## slc9a3r1a (solute carrier family 9 (sodium/hydrogen exchanger), member 3 regulator 1) in Danio rerio

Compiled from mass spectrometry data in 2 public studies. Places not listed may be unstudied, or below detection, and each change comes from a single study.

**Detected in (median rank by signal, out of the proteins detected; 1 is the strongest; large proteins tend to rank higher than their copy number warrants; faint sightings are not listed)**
eye | no. 1900 of 2700 (1 study)
atrium | no. 2800 of 5300 (1 study)
ventricle | no. 3000 of 5000 (1 study)